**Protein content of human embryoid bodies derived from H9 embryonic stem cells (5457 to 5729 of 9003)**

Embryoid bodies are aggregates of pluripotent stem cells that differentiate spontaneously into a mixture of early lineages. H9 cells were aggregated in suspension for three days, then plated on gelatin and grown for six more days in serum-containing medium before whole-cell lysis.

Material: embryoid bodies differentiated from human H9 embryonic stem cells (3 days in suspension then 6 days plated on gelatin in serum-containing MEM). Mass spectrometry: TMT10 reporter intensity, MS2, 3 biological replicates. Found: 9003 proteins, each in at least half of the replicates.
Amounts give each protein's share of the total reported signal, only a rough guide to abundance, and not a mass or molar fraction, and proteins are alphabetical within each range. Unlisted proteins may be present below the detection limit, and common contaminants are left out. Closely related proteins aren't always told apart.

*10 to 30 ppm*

| symbol | accession | description |
| --- | --- | --- |
| ABHD4 | Q8TB40 | (Lyso)-N-acylphosphatidylethanolamine lipase |
| ACOT8 | O14734 | Acyl-coenzyme A thioesterase 8 |
| ACTR8 | Q9H981 | Actin-related protein 8 |
| ADAMTS1 | Q9UHI8 | A disintegrin and metalloproteinase with thrombospondin motifs 1 |
| ADAT3 | Q96EY9 | Probable inactive tRNA-specific adenosine deaminase-like protein 3 |
| AFF1 | P51825 | AF4/FMR2 family member 1 |
| AFG1L | Q8WV93 | AFG1-like ATPase |
| AGAP3 | Q96P47 | Arf-GAP with GTPase, ANK repeat and PH domain-containing protein 3 |
| AGTRAP | Q6RW13 | Type-1 angiotensin II receptor-associated protein |
| AKT1S1 | Q96B36 | Proline-rich AKT1 substrate 1 |
| ALAS1 | P13196 | 5-aminolevulinate synthase, non-specific, mitochondrial |
| ALG13 | Q9NP73 | UDP-N-acetylglucosamine transferase subunit ALG13 |
| ALPK2 | Q86TB3 | Alpha-protein kinase 2 |
| AP2S1 | P53680 | AP-2 complex subunit sigma |
| APC | P25054 | Adenomatous polyposis coli protein |
| APOOL | Q6UXV4 | MICOS complex subunit MIC27 |
| ARHGEF5 | Q12774 | Rho guanine nucleotide exchange factor 5 |
| ARNT | P27540 | Aryl hydrocarbon receptor nuclear translocator |
| ASAP3 | Q8TDY4 | Arf-GAP with SH3 domain, ANK repeat and PH domain-containing protein 3 |
| ATG9A | Q7Z3C6 | Autophagy-related protein 9A |
| ATP5MJ | P56378 | ATP synthase F(0) complex subunit j, mitochondrial |
| ATPAF2 | Q8N5M1 | ATP synthase mitochondrial F1 complex assembly factor 2 |
| AUP1 | Q9Y679 | Lipid droplet-regulating VLDL assembly factor AUP1 |
| B3GAT3 | O94766 | Galactosylgalactosylxylosylprotein 3-beta-glucuronosyltransferase 3 |
| BANP | Q8N9N5 | Protein BANP |
| BLOC1S2 | Q6QNY1 | Biogenesis of lysosome-related organelles complex 1 subunit 2 |
| BMP2K | Q9NSY1 | BMP-2-inducible protein kinase |
| BRIP1 | Q9BX63 | Fanconi anemia group J protein |
| BRPF1 | P55201 | Peregrin |
| BRPF3 | Q9ULD4 | Bromodomain and PHD finger-containing protein 3 |
| BTBD2 | Q9BX70 | BTB/POZ domain-containing protein 2 |
| CA8 | P35219 | Carbonic anhydrase-related protein |
| CADPS | Q9ULU8 | Calcium-dependent secretion activator 1 |
| CALB2 | P22676 | Calretinin |
| CBLL1 | Q75N03 | E3 ubiquitin-protein ligase Hakai |
| CBX6 | O95503 | Chromobox protein homolog 6 |
| CCDC14 | Q49A88 | Coiled-coil domain-containing protein 14 |
| CCDC71 | Q8IV32 | Coiled-coil domain-containing protein 71 |
| CD99L2 | Q8TCZ2 | CD99 antigen-like protein 2 |
| CDC42EP1 | Q00587 | Cdc42 effector protein 1 |
| CDK4 | P11802 | Cyclin-dependent kinase 4 |
| CDKN2AIPNL | Q96HQ2 | CDKN2AIP N-terminal-like protein |
| CDO1 | Q16878 | Cysteine dioxygenase type 1 |
| CELSR1 | Q9NYQ6 | Cadherin EGF LAG seven-pass G-type receptor 1 |
| CENPQ | Q7L2Z9 | Centromere protein Q |
| CEP76 | Q8TAP6 | Centrosomal protein of 76 kDa |
| CERS2 | Q96G23 | Ceramide synthase 2 |
| CFAP36 | Q96G28 | Cilia- and flagella-associated protein 36 |
| CHKB | Q9Y259 | Choline/ethanolamine kinase |
| CHRAC1 | Q9NRG0 | Chromatin accessibility complex protein 1 |
| CHURC1-FNTB | B4DL54 | Protein farnesyltransferase subunit beta |
| CIAO3 | Q9H6Q4 | Cytosolic iron-sulfur assembly component 3 |
| CINP | Q9BW66 | Cyclin-dependent kinase 2-interacting protein |
| CLIC6 | Q96NY7 | Chloride intracellular channel protein 6 |
| CLK3 | P49761 | Dual specificity protein kinase CLK3 |
| COG8 | Q96MW5 | Conserved oligomeric Golgi complex subunit 8 |
| COP1 | Q8NHY2 | E3 ubiquitin-protein ligase COP1 |
| COQ8A | Q8NI60 | Atypical kinase COQ8A, mitochondrial |
| CORO2A | Q92828 | Coronin-2A |
| CPAMD8 | Q8IZJ3 | C3 and PZP-like alpha-2-macroglobulin domain-containing protein 8 |
| CPNE2 | Q96FN4 | Copine-2 |
| CRIP1 | P50238 | Cysteine-rich protein 1 |
| CSNK1G3 | Q9Y6M4 | Casein kinase I isoform gamma-3 |
| CTTNBP2 | Q8WZ74 | Cortactin-binding protein 2 |
| CYLD | Q9NQC7 | Ubiquitin carboxyl-terminal hydrolase CYLD |
| DCX | O43602 | Neuronal migration protein doublecortin |
| DDX11 | Q96FC9 | ATP-dependent DNA helicase DDX11 |
| DGUOK | Q16854 | Deoxyguanosine kinase, mitochondrial |
| DHRS11 | Q6UWP2 | Dehydrogenase/reductase SDR family member 11 |
| DIPK2A | Q8NDZ4 | Divergent protein kinase domain 2A |
| DNAL1 | Q4LDG9 | Dynein axonemal light chain 1 |
| DNPH1 | O43598 | 5-hydroxymethyl-dUMP N-hydrolase |
| DPY30 | Q9C005 | Protein dpy-30 homolog |
| DROSHA | Q9NRR4 | Ribonuclease 3 |
| ECM1 | Q16610 | Extracellular matrix protein 1 |
| EIF4EBP2 | Q13542 | Eukaryotic translation initiation factor 4E-binding protein 2 |
| ENG | P17813 | Endoglin |
| ENPP4 | Q9Y6X5 | Bis(5'-adenosyl)-triphosphatase ENPP4 |
| EPHA7 | Q15375 | Ephrin type-A receptor 7 |
| EPHB6 | O15197 | Ephrin type-B receptor 6 |
| ERCC6 | Q03468 | DNA excision repair protein ERCC-6 |
| ERF | P50548 | ETS domain-containing transcription factor ERF |
| ERI1 | Q8IV48 | 3'-5' exoribonuclease 1 |
| FAM117B | Q6P1L5 | Protein FAM117B |
| FBXO3 | Q9UK99 | F-box only protein 3 |
| FERMT1 | Q9BQL6 | Fermitin family homolog 1 |
| FGGY | Q96C11 | FGGY carbohydrate kinase domain-containing protein |
| FOXP4 | Q8IVH2 | Forkhead box protein P4 |
| FTSJ1 | Q9UET6 | tRNA (cytidine(32)/guanosine(34)-2'-O)-methyltransferase |
| G6PC3 | Q9BUM1 | Glucose-6-phosphatase 3 |
| GAB1 | Q13480 | GRB2-associated-binding protein 1 |
| GALC | P54803 | Galactocerebrosidase |
| GALT | P07902 | Galactose-1-phosphate uridylyltransferase |
| GET1 | O00258 | Guided entry of tail-anchored proteins factor 1 |
| GGPS1 | O95749 | Geranylgeranyl pyrophosphate synthase |
| GK/GK3 | P32189 | Glycerol kinase |
| GMNN | O75496 | Geminin |
| GNAI1 | P63096 | Guanine nucleotide-binding protein G(i) subunit alpha-1 |
| GPCPD1 | Q9NPB8 | Glycerophosphocholine phosphodiesterase GPCPD1 |
| GPRC5C | Q9NQ84 | G-protein coupled receptor family C group 5 member C |
| GRN | P28799 | Progranulin |
| GSTT2B/GSTT2 | P0CG30 | Glutathione S-transferase theta-2B |
| GTF2H2C | Q6P1K8 | General transcription factor IIH subunit 2-like protein |
| HACE1 | Q8IYU2 | E3 ubiquitin-protein ligase HACE1 |
| HAUS7 | Q99871 | HAUS augmin-like complex subunit 7 |
| HDAC4 | P56524 | Histone deacetylase 4 |
| HDDC2 | Q7Z4H3 | 5'-deoxynucleotidase HDDC2 |
| IFT22 | Q9H7X7 | Intraflagellar transport protein 22 homolog |
| IFT56 | A0AVF1 | Intraflagellar transport protein 56 |
| IFT88 | Q13099 | Intraflagellar transport protein 88 homolog |
| ISCA1 | Q9BUE6 | Iron-sulfur cluster assembly 1 homolog, mitochondrial |
| ITSN2 | Q9NZM3 | Intersectin-2 |
| JCAD | Q9P266 | Junctional cadherin 5-associated protein |
| KATNA1 | O75449 | Katanin p60 ATPase-containing subunit A1 |
| KCTD10 | Q9H3F6 | BTB/POZ domain-containing adapter for CUL3-mediated RhoA degradation protein 3 |
| L3HYPDH | Q96EM0 | Trans-3-hydroxy-L-proline dehydratase |
| LAMTOR5 | O43504 | Ragulator complex protein LAMTOR5 |
| LMF2 | Q9BU23 | Lipase maturation factor 2 |
| LPCAT2 | Q7L5N7 | Lysophosphatidylcholine acyltransferase 2 |
| LRCH3 | Q96II8 | DISP complex protein LRCH3 |
| LRRC1 | Q9BTT6 | Leucine-rich repeat-containing protein 1 |
| LRRC14 | Q15048 | Leucine-rich repeat-containing protein 14 |
| LRRC4B | Q9NT99 | Leucine-rich repeat-containing protein 4B |
| LZTS2 | Q9BRK4 | Leucine zipper putative tumor suppressor 2 |
| MAP1LC3B/MAP1LC3B2 | Q9GZQ8 | Microtubule-associated protein 1 light chain 3 beta |
| MARK1 | Q9P0L2 | Serine/threonine-protein kinase MARK1 |
| MBD4 | O95243 | Methyl-CpG-binding domain protein 4 |
| MCC | P23508 | Colorectal mutant cancer protein |
| MCUR1 | Q96AQ8 | Mitochondrial calcium uniporter regulator 1 |
| MED30 | Q96HR3 | Mediator of RNA polymerase II transcription subunit 30 |
| MED8 | Q96G25 | Mediator of RNA polymerase II transcription subunit 8 |
| MGAT1 | P26572 | Alpha-1,3-mannosyl-glycoprotein 2-beta-N-acetylglucosaminyltransferase |
| MGRN1 | O60291 | E3 ubiquitin-protein ligase MGRN1 |
| MICOS10 | Q5TGZ0 | MICOS complex subunit MIC10 |
| MICU2 | Q8IYU8 | Calcium uptake protein 2, mitochondrial |
| MNAT1 | P51948 | CDK-activating kinase assembly factor MAT1 |
| MPP7 | Q5T2T1 | MAGUK p55 subfamily member 7 |
| MPV17 | P39210 | Mitochondrial inner membrane protein Mpv17 |
| MRPS24 | Q96EL2 | Small ribosomal subunit protein uS3m |
| MTERF3 | Q96E29 | Transcription termination factor 3, mitochondrial |
| MUTYH | Q9UIF7 | Adenine DNA glycosylase |
| NCEH1 | Q6PIU2 | Neutral cholesterol ester hydrolase 1 |
| NCKIPSD | Q9NZQ3 | NCK-interacting protein with SH3 domain |
| NCOA6 | Q14686 | Nuclear receptor coactivator 6 |
| NEK1 | Q96PY6 | Serine/threonine-protein kinase Nek1 |
| NEMP1 | O14524 | Nuclear envelope integral membrane protein 1 |
| NKAP | Q8N5F7 | NF-kappa-B-activating protein |
| NKIRAS2 | Q9NYR9 | NF-kappa-B inhibitor-interacting Ras-like protein 2 |
| NME6 | O75414 | Nucleoside diphosphate kinase 6 |
| NMNAT1 | Q9HAN9 | Nicotinamide/nicotinic acid mononucleotide adenylyltransferase 1 |
| NPHP3 | Q7Z494 | Nephrocystin-3 |
| NRDE2 | Q9H7Z3 | Nuclear exosome regulator NRDE2 |
| NSL1 | Q96IY1 | Kinetochore-associated protein NSL1 homolog |
| NSMCE1 | Q8WV22 | Non-structural maintenance of chromosomes element 1 homolog |
| NT5C3A | Q9H0P0 | Cytosolic 5'-nucleotidase 3A |
| NT5DC3 | Q86UY8 | 5'-nucleotidase domain-containing protein 3 |
| NTMT1 | Q9BV86 | N-terminal Xaa-Pro-Lys N-methyltransferase 1 |
| NUDT16 | Q96DE0 | U8 snoRNA-decapping enzyme |
| ORC1 | Q13415 | Origin recognition complex subunit 1 |
| ORMDL2 | Q53FV1 | ORM1-like protein 2 |
| PAFAH2 | Q99487 | Platelet-activating factor acetylhydrolase 2, cytoplasmic |
| PALD1 | Q9ULE6 | Paladin |
| PAMR1 | Q6UXH9 | Inactive serine protease PAMR1 |
| PARD6B | Q9BYG5 | Partitioning defective 6 homolog beta |
| PARP14 | Q460N5 | Protein mono-ADP-ribosyltransferase PARP14 |
| PCBD1 | P61457 | Pterin-4-alpha-carbinolamine dehydratase |
| PCDHB2 | Q9Y5E7 | Protocadherin beta-2 |
| PDF | Q9HBH1 | Peptide deformylase, mitochondrial |
| PIP4P1 | Q86T03 | Type 1 phosphatidylinositol 4,5-bisphosphate 4-phosphatase |
| PIPOX | Q9P0Z9 | Peroxisomal sarcosine oxidase |
| PLEKHF1 | Q96S99 | Pleckstrin homology domain-containing family F member 1 |
| PLGRKT | Q9HBL7 | Plasminogen receptor (KT) |
| PLPP3 | O14495 | Phospholipid phosphatase 3 |
| POLG | P54098 | DNA polymerase subunit gamma-1 |
| PPP1R35 | Q8TAP8 | Protein phosphatase 1 regulatory subunit 35 |
| PRAG1 | Q86YV5 | Inactive tyrosine-protein kinase PRAG1 |
| PREX1 | Q8TCU6 | Phosphatidylinositol 3,4,5-trisphosphate-dependent Rac exchanger 1 protein |
| PRKAA2 | P54646 | 5'-AMP-activated protein kinase catalytic subunit alpha-2 |
| PTAR1 | Q7Z6K3 | Protein prenyltransferase alpha subunit repeat-containing protein 1 |
| PTGR2 | Q8N8N7 | Prostaglandin reductase 2 |
| PURA | Q00577 | Transcriptional activator protein Pur-alpha |
| PUS3 | Q9BZE2 | tRNA pseudouridine(38/39) synthase |
| PWWP3A | Q2TAK8 | PWWP domain-containing DNA repair factor 3A |
| PXK | Q7Z7A4 | PX domain-containing protein kinase-like protein |
| RAB3D | O95716 | Ras-related protein Rab-3D |
| RABAC1 | Q9UI14 | Prenylated Rab acceptor protein 1 |
| RBM41 | Q96IZ5 | RNA-binding protein 41 |
| REL | Q04864 | Proto-oncogene c-Rel |
| RGPD5 | Q99666 | RANBP2-like and GRIP domain-containing protein 5/6 |
| RGS10 | O43665 | Regulator of G-protein signaling 10 |
| RIGI | O95786 | Antiviral innate immune response receptor RIG-I |
| RNF5 | Q99942 | E3 ubiquitin-protein ligase RNF5 |
| RPS6KB1 | P23443 | Ribosomal protein S6 kinase beta-1 |
| RTN3 | O95197 | Reticulon-3 |
| SCAMP2 | O15127 | Secretory carrier-associated membrane protein 2 |
| SCD5 | Q86SK9 | Stearoyl-CoA desaturase 5 |
| SDF2L1 | Q9HCN8 | Stromal cell-derived factor 2-like protein 1 |
| SDHAF4 | Q5VUM1 | Succinate dehydrogenase assembly factor 4, mitochondrial |
| SDSL | Q96GA7 | Serine dehydratase-like |
| SELENOO | Q9BVL4 | Protein adenylyltransferase SelO, mitochondrial |
| SENP1 | Q9P0U3 | Sentrin-specific protease 1 |
| SETD7 | Q8WTS6 | Histone-lysine N-methyltransferase SETD7 |
| SETMAR | Q53H47 | Histone-lysine N-methyltransferase SETMAR |
| SF3B4 | Q15427 | Splicing factor 3B subunit 4 |
| SGSH | P51688 | N-sulphoglucosamine sulphohydrolase |
| SH3RF1 | Q7Z6J0 | E3 ubiquitin-protein ligase SH3RF1 |
| SHANK2 | Q9UPX8 | SH3 and multiple ankyrin repeat domains protein 2 |
| SIRT2 | Q8IXJ6 | NAD-dependent protein deacetylase sirtuin-2 |
| SKA2 | Q8WVK7 | Spindle and kinetochore-associated protein 2 |
| SLC15A4 | Q8N697 | Solute carrier family 15 member 4 |
| SLC19A1 | P41440 | Reduced folate transporter |
| SLC27A2 | O14975 | Long-chain fatty acid transport protein 2 |
| SLC35B2 | Q8TB61 | Adenosine 3'-phospho 5'-phosphosulfate transporter 1 |
| SLC39A7 | Q92504 | Zinc transporter SLC39A7 |
| SLC5A3 | P53794 | Sodium/myo-inositol cotransporter |
| SLC7A5 | Q01650 | Large neutral amino acids transporter small subunit 1 |
| SMARCD3 | Q6STE5 | SWI/SNF-related matrix-associated actin-dependent regulator of chromatin subfamily D member 3 |
| SMC1B | Q8NDV3 | Structural maintenance of chromosomes protein 1B |
| SMOC1 | Q9H4F8 | SPARC-related modular calcium-binding protein 1 |
| SNX33 | Q8WV41 | Sorting nexin-33 |
| SPG21 | Q9NZD8 | Maspardin |
| SPPL2A | Q8TCT8 | Signal peptide peptidase-like 2A |
| SSU72 | Q9NP77 | RNA polymerase II subunit A C-terminal domain phosphatase SSU72 |
| STK35 | Q8TDR2 | Serine/threonine-protein kinase 35 |
| STX8 | Q9UNK0 | Syntaxin-8 |
| SUMF2 | Q8NBJ7 | Inactive C-alpha-formylglycine-generating enzyme 2 |
| SYNGR2 | O43760 | Synaptogyrin-2 |
| SYNM | O15061 | Synemin |
| SYPL1 | Q16563 | Synaptophysin-like protein 1 |
| TAF9B | Q9HBM6 | Transcription initiation factor TFIID subunit 9B |
| TANK | Q92844 | TRAF family member-associated NF-kappa-B activator |
| TAX1BP3 | O14907 | Tax1-binding protein 3 |
| TBX3 | O15119 | T-box transcription factor TBX3 |
| TCF3 | P15923 | Transcription factor E2-alpha |
| TDRKH | Q9Y2W6 | Tudor and KH domain-containing protein |
| TIMMDC1 | Q9NPL8 | Complex I assembly factor TIMMDC1, mitochondrial |
| TIMP2 | P16035 | Metalloproteinase inhibitor 2 |
| TMED1 | Q13445 | Transmembrane emp24 domain-containing protein 1 |
| TMEM70 | Q9BUB7 | Transmembrane protein 70, mitochondrial |
| TMEM87B | Q96K49 | Transmembrane protein 87B |
| TNFAIP8 | O95379 | Tumor necrosis factor alpha-induced protein 8 |
| TNIP1 | Q15025 | TNFAIP3-interacting protein 1 |
| TRAPPC1 | Q9Y5R8 | Trafficking protein particle complex subunit 1 |
| TRAPPC2B/TRAPPC2 | P0DI82 | Trafficking protein particle complex subunit 2B |
| TSEN2 | Q8NCE0 | tRNA-splicing endonuclease subunit Sen2 |
| TSPAN4 | O14817 | Tetraspanin-4 |
| TTPAL | Q9BTX7 | Alpha-tocopherol transfer protein-like |
| TUBGCP6 | Q96RT7 | Gamma-tubulin complex component 6 |
| TYW1/TYW1B | Q9NV66 | S-adenosyl-L-methionine-dependent tRNA 4-demethylwyosine synthase TYW1 |
| TYW5 | A2RUC4 | tRNA wybutosine-synthesizing protein 5 |
| UBE2F | Q969M7 | NEDD8-conjugating enzyme UBE2F |
| UBE2T | Q9NPD8 | Ubiquitin-conjugating enzyme E2 T |
| UNK | Q9C0B0 | RING finger protein unkempt homolog |
| UQCRQ | O14949 | Cytochrome b-c1 complex subunit 8 |
| USP6NL | Q92738 | USP6 N-terminal-like protein |
| UXT | Q9UBK9 | Protein UXT |
| VPS13D | Q5THJ4 | Intermembrane lipid transfer protein VPS13D |
| WDR45 | Q9Y484 | WD repeat domain phosphoinositide-interacting protein 4 |
| WDR55 | Q9H6Y2 | WD repeat-containing protein 55 |
| WDR76 | Q9H967 | WD repeat-containing protein 76 |
| WWTR1 | Q9GZV5 | WW domain-containing transcription regulator protein 1 |
| XPO6 | Q96QU8 | Exportin-6 |
| YIF1B | Q5BJH7 | Protein YIF1B |
| ZBTB24 | O43167 | Zinc finger and BTB domain-containing protein 24 |
| ZBTB39 | O15060 | Zinc finger and BTB domain-containing protein 39 |
| ZBTB40 | Q9NUA8 | Zinc finger and BTB domain-containing protein 40 |
| ZFTRAF1 | P0DTL6 | Zinc finger TRAF-type-containing protein 1 |
| ZNF121 | P58317 | Zinc finger protein 121 |
| ZNF646 | O15015 | Zinc finger protein 646 |
| ZNF768 | Q9H5H4 | Zinc finger protein 768 |
| ZNF813 | Q6ZN06 | Zinc finger protein 813 |
| ZNFX1 | Q9P2E3 | NFX1-type zinc finger-containing protein 1 |
| ZRSR2 | Q15696 | U2 small nuclear ribonucleoprotein auxiliary factor 35 kDa subunit-related protein 2 |